Bacteroides thetaiotaomicron BT_1296 V-type ATP synthase subunit I

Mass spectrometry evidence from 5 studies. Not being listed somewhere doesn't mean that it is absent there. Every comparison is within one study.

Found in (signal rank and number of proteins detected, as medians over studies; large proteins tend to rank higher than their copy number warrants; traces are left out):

- cultured cells [#780 of 1900 (4 studies, 700 to 970)]
- cultured cells (Bacteroides thetaiotaomicron with Agathobacter rectalis) [#1000 of 2000 (1 study)]

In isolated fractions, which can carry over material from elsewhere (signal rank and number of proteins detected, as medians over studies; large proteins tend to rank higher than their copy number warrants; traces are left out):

- cultured cells, membranes [#300 of 3200 (1 study)]

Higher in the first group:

- whole cells of Bacteroides thetaiotaomicron VPI-5482 | rokA deletion in ppGpp0 background vs ppGpp0 alone | 1.6× (n=6)